## Homo sapiens COX16 (Cytochrome c oxidase assembly protein COX16 homolog, mitochondrial) [Q9P0S2]

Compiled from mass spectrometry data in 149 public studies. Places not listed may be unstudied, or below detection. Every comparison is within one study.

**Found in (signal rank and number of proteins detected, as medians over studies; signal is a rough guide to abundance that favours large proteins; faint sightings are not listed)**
- NCI-H1975 cells  no. 930 of 7900 (1 study)
- BLM cells  no. 1200 of 7700 (1 study)
- sweat  no. 500 of 920 (2 studies, 490 to 520)
- A431 cells  no. 2100 of 8000 (2 studies, 1200 to 2900)
- SK-MEL-147 cells  no. 2400 of 8000 (1 study)
- VL-17A cells  no. 2200 of 6100 (1 study)
- MCF7 cells  no. 2500 of 6400 (7 studies, 1200 to 4000)
- MFM223 and MDA-MB-231 cells  no. 2600 of 6900 (1 study)
- neurons  no. 2400 of 5800 (1 study)
- PC-3 cells  no. 2700 of 6900 (5 studies, 2300 to 4800)
- double-positive cells  no. 2500 of 5800 (1 study)
- iPSC-derived midbrain progenitor cells  no. 2800 of 6700 (1 study)
- germinal vesicle oocytes  no. 3100 of 6000 (1 study)
- N/TERT-1 keratinocytes  no. 3300 of 6900 (1 study)
- A549 cells  no. 3500 of 7500 (7 studies, 2000 to 4700)
- bladder cancer cell lines  no. 2800 of 4900 (1 study)
- SK-MEL-2 cells  no. 3300 of 6600 (1 study)
- CD4+ T cells  no. 3600 of 7700 (1 study)
- HT-1080 cells  no. 2900 of 5000 (1 study)
- HCT116 cells  no. 3500 of 7200 (2 studies, 3200 to 3900)
- iPSC-derived microglia  no. 3400 of 6500 (1 study)
- SW480 cells  no. 3400 of 6400 (4 studies, 3000 to 4700)
- 2-cell embryo  no. 3400 of 6100 (1 study)
- NCI-H2030 cells  no. 3400 of 6200 (1 study)
- prostate cancer organoids  no. 3700 of 7100 (1 study)
- Jurkat cells  no. 3800 of 7500 (3 studies, 2300 to 4300)
- DAOY cells  no. 3700 of 7000 (1 study)
- T-REx-293 cells  no. 4200 of 8900 (1 study)
- 22Rv1 cells  no. 3400 of 5800 (2 studies, 2700 to 4100)
- colon organoids  no. 3900 of 7500 (1 study)
- H441 cells  no. 3300 of 5500 (2 studies, 2100 to 4600)
- SW620 cells  no. 3700 of 6800 (3 studies, 3000 to 4600)
- A549 cells (Homo sapiens with Influenza A virus)  no. 4300 of 8800 (2 studies, 4000 to 4600)
- Flp-In T-REx 293 cells  no. 4200 of 8300 (1 study)
- prostate cancer cells  no. 4200 of 8400 (2 studies)
- K562 cells  no. 3900 of 7200 (2 studies, 3200 to 4600)
- Flp-In 293 cells  no. 4000 of 7700 (1 study)
- LGG275 astrocytoma cells  no. 3400 of 5300 (1 study)
- anterior lens capsule  no. 3400 of 5500 (1 study)
- U2OS cells  no. 4100 of 7800 (6 studies, 2300 to 6200)
- skin fibroblasts  no. 4000 of 7300 (2 studies, 3600 to 4400)
- MDA-MB-231 cells  no. 4600 of 9300 (4 studies, 3000 to 5400)
- 1BR3-hTERT cells  no. 4200 of 7400 (1 study)
- colon goblet cells  no. 4100 of 6800 (1 study)
- MIA PaCa-2 cells  no. 4700 of 8600 (1 study)
- neural progenitor cells  no. 4100 of 6700 (2 studies, 3300 to 4900)
- ovarian tumor  no. 4800 of 8900 (1 study)
- IMR-90 cells  no. 4700 of 8500 (1 study)
- HAP1 cells  no. 4600 of 8100 (4 studies, 4100 to 5400)
- LPS141 cells  no. 4200 of 6600 (1 study)
- WM239A cells  no. 4300 of 7200 (1 study)
- KM12C cells  no. 4300 of 6800 (1 study)
- HEK293 cells  no. 4500 of 7500 (13 studies, middle half 3600 to 4900)
- microglia  no. 4400 of 7200 (1 study)
- Huh7 cells  no. 4500 of 7300 (4 studies, 4200 to 6700)
- PANC-1 cells  no. 4800 of 8200 (2 studies, 3500 to 6000)
- luminal progenitor cells  no. 4100 of 5800 (1 study)
- HEK293T cells  no. 4600 of 7500 (8 studies, middle half 3700 to 4800)
- induced pluripotent stem cells  no. 4700 of 7800 (5 studies, 4100 to 5900)
- BE(2)-C cells  no. 4600 of 7400 (1 study)
- iPSC-derived macrophages  no. 5100 of 9100 (1 study)
- DLD-1 cells  no. 5200 of 9300 (2 studies, 4600 to 5900)
- MCF10A cells  no. 4700 of 7200 (3 studies, 3400 to 5300)
- Calu-3 cells  no. 4700 of 7400 (1 study)
- Hep3B2.1-7 cells  no. 4500 of 6600 (1 study)
- HepG2 cells  no. 4800 of 7500 (4 studies, 3700 to 5700)
- SNU-423 cells  no. 4600 of 6600 (1 study)
- MEL202 R625G-DEG cells  no. 5000 of 7900 (1 study)
- fibroblasts  no. 4900 of 7600 (1 study)
- RC-K8 cells  no. 5000 of 7800 (1 study)
- SH-SY5Y cells  no. 5500 of 9400 (3 studies, 4800 to 6300)
- HT-29 cells  no. 5500 of 9400 (2 studies, 5300 to 5700)
- aortic endothelial cells  no. 5300 of 8600 (1 study)
- KYSE-270 cells  no. 5300 of 8300 (1 study)
- A2780 cells  no. 5100 of 7600 (2 studies, 4800 to 5300)
- gastric cancer cell lines  no. 5100 of 7500 (1 study)
- MEG-01 cells  no. 5100 of 7400 (1 study)
- TT cells  no. 5300 of 8100 (1 study)
- colorectal tumor  no. 6000 of 10000 (1 study)
- kidney endothelial cells  no. 5500 of 8500 (1 study)
- brain endothelial cells  no. 5500 of 8500 (1 study)
- LS180 cells  no. 6300 of 11000 (1 study)
- trophectoderm-like cells  no. 5700 of 8600 (1 study)
- lung endothelial cells  no. 5700 of 8500 (1 study)
- blood outgrowth endothelial cells  no. 5700 of 8300 (1 study)
- liver endothelial cells  no. 5800 of 8400 (1 study)
- mobilized peripheral blood CD34+ cells  no. 5800 of 8300 (1 study)
- endothelial colony forming cells  no. 5800 of 8300 (1 study)
- HUVEC  no. 6000 of 8900 (2 studies, 5800 to 6200)
- Merkel cell carcinoma xenograft tumor (Homo sapiens with Mus musculus)  no. 6800 of 11000 (1 study)
- MDA-MB-468 cells  no. 6900 of 11000 (1 study)
- 1321N1 cells  no. 7400 of 11000 (1 study)

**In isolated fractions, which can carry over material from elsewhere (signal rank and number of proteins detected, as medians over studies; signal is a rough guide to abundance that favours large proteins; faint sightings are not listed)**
- colorectal cancer organoids, culture medium  no. 720 of 3700 (1 study)
- HEK293 cells, mitochondria  no. 1400 of 6900 (3 studies, 280 to 1800)

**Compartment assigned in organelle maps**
- mitochondrial inner membrane, mitochondrial intermembrane space  HEK293 cells
- mitochondrion  MRC-5 cells

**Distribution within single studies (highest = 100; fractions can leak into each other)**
- upper aerodigestive tract cancer cell lines 100, prostate cancer cell lines 98, bone cancer cell lines 81, endometrium cancer cell lines 62, down to biliary tract cancer cell lines 30
- MCF7 cells 100, LCC2 cells 83, SK-BR-3 cells 78, HCC1954 cells 77, down to HCC1569 cells 55
- MCF7 cells 100, HCC1419 cells 77, T47D cells 72, CAL-51 cells 67, down to MDA-MB-157 cells 53
- SH-4 cells 100, SK-MEL-1 cells 56, SK-MEL-3 cells 42, G-361 cells 36, down to A375 cells 15
- NCI-H1975 cells 100, MCF7 cells 72, A431 cells 70, BLM cells 69, down to K562 cells 15
- NCI-H1975 cells culture medium 100, NCI-H1437 cells culture medium 78, NCI-H23 cells culture medium 20
- fractions of MDA-MB-231 cells: motile vesicles 100, blebbisomes 93, large extracellular vesicles 9

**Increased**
- human A375 melanoma cells; vemurafenib (24 h) vs untreated: 1.8× (n=3)
- primary B cells isolated from human peripheral blood and cultured; EBV infection (4 days) vs uninfected: 2× (n=3)
- primary B cells isolated from human peripheral blood and cultured; EBV infection (7 days) vs uninfected: 1.8× (n=3)
- primary B cells isolated from human peripheral blood and cultured; EBV infection (14 days) vs uninfected: 1.6× (n=3)
- newly synthesized secreted proteins in culture medium of patient-derived colon organoids; microsatellite stable colorectal cancer vs healthy colon: 8.2× (n=3)
- laser-microdissected epithelial cells from human fallopian tube lesions and high-grade serous carcinoma; invasive carcinoma vs FOXJ1-negative epithelium: 2.4× (n=6)
- mitochondria isolated from human HEK293 cells; GTPBP8 knockout vs wild type: 1.9× (n=3)
- human induced pluripotent stem cells 201B7 vs human dermal fibroblasts HDF1388 in culture; iPSC 201B7 vs parental dermal fibroblasts: 1.5× (n=3)
- human Ff-I01 iPSCs differentiated into hepatocyte-like cells in 2D culture; day 7 of differentiation vs day 0 iPSCs: 1.4× (n=3)
- human Ff-I01 iPSCs differentiated into hepatocyte-like cells in 2D culture; day 13 of differentiation vs day 0 iPSCs: 1.3× (n=3)
- human LNCaP prostate cancer cells vs human RWPE-1 benign prostate epithelial cells; LNCaP prostate cancer cells vs benign RWPE-1 cells, both in MEM: 2× (n=3)
- human PC3 prostate cancer cells vs human RWPE-1 benign prostate epithelial cells; PC3 prostate cancer cells vs benign RWPE-1 cells, both in MEM: 4.1× (n=3)
- human SH-SY5Y neuroblastoma cells; differentiation for 10 days vs undifferentiated, wild type: 1.7× (n=3)
- secreted proteins in culture medium of human WI-26 fibroblasts; GRASP55 knockout vs wild type: 1.6× (n=4)

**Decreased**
- human Calu-3 cells; SARS-CoV-2 infection (24 h) vs mock: 2.2× (n=3)
- human clear cell renal cell carcinoma (ccRCC) cell line cells; STBD1 siRNA knockdown vs control siRNA: 1.5× (n=3)
- cultured human cells (FamC set); Torin vs DMSO: 1.3× (n=4)
- human HEK293 cells; COX6B1 knockout vs wild type: 1.5× (n=3)
- human HEK cells with inducible His-tagged AFG3L2; doxycycline-induced wild-type AFG3L2 vs uninduced (DMSO): 1.7× (n=5)
- human HEK cells with inducible His-tagged SPG7; doxycycline-induced SPG7 E409Q vs uninduced (DMSO): 2× (n=5)
- human HEK293T cells; MG132 vs DMSO in complete medium: 1.7× (n=4)
- human HEK293T cells; MLN4924 vs DMSO in cysteine-free medium: 1.6× (n=4)
- induced hepatocytes differentiated from human iPSCs in culture vs human induced pluripotent stem cells; induced hepatocytes vs iPSCs, both control: quantified only in iPSC control (n=5)
- human hiPSC-derived Ngn2-induced neurons vs human hiPSCs; Ngn2-induced neurons (18 days) vs hiPSCs: 5.3× (n=2)
- human iPSC-derived cells carrying doxycycline-inducible NGN2, cultured feeder-free; day 14 of neuronal induction vs undifferentiated iPSCs: quantified only in iPSC (n=3)
- human induced pluripotent stem cells differentiated into keratinocytes in culture; day 17 of differentiation vs day 0: 2.7× (n=5)
- human NCI-H660 cells; compound T (48 h) vs DMSO: 1.9× (n=3)
- human PC3 cells; compound T (48 h) vs DMSO: 4.1× (n=3)
- human SW620 colorectal adenocarcinoma cells vs human SW480 colorectal adenocarcinoma cells; SW620 vs SW480 cells: 1.3× (n=3)

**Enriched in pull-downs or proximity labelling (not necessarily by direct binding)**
- anti-FLAG pull-downs from human HEK293 cells; COX4-FLAG pull-down vs untagged control: quantified only in COX4-FLAG WT (n=3)
- GFP-Trap pull-downs from human HEK293 cells overexpressing EGFP-tagged constructs; EGFP-MAST1 truncation mast27 pull-down vs EGFP alone: quantified only in MAST1 trunc 27 (n=3)
- GFP-Trap pull-downs from human HEK293 cells overexpressing EGFP-tagged constructs; EGFP-MAST1 truncation mast116 pull-down vs EGFP alone: quantified only in MAST1 trunc 116 (n=3)
- GFP-Trap pull-downs from human HEK293 cells overexpressing EGFP-tagged constructs; EGFP-MAST1 truncation mast168 pull-down vs EGFP alone: quantified only in MAST1 trunc 168 (n=3)

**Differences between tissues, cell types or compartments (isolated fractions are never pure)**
- extracellular vesicles from human MDA-MB-231 breast cancer cells; MoVes vs small EVs: quantified only in MoVes (n=3)
- Homo sapiens; hSYN1::dTomato+ neurons vs SOX2::EGFP+ progenitors at day 40: 1.4× higher (n=3)
- Homo sapiens; hSYN1::dTomato+ neurons vs SOX2::EGFP+ progenitors at day 60: 1.7× higher (n=3)
- Homo sapiens; hSYN1::dTomato+ neurons vs SOX2::EGFP+ progenitors at day 90: 1.7× higher (n=3)